**GGH1 Gamma-glutamyl hydrolase 1, Arabidopsis thaliana**

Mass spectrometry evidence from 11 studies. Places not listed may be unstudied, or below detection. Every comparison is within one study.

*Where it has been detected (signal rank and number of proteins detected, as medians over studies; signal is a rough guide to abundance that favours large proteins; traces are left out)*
root	no. 1900 of 6600 (5 studies, 1600 to 5100)
seedling	no. 2800 of 5000 (3 studies, 2700 to 3000)
whole plant	no. 4200 of 7700 (2 studies, 3200 to 5300)

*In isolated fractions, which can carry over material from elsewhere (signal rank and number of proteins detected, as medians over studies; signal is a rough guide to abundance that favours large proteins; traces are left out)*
hypocotyl, cytosol	no. 700 of 2900 (1 study)

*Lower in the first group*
Arabidopsis thaliana plants | carbon starvation vs control with carbon, in atg5 knockout | 2.5-fold (n=4)
Arabidopsis thaliana plants | carbon starvation vs control with carbon, in atg7 knockout | 2.6-fold (n=4)
Arabidopsis thaliana plants | carbon starvation vs control with carbon, in atg8 nine-gene mutant | 3-fold (n=4)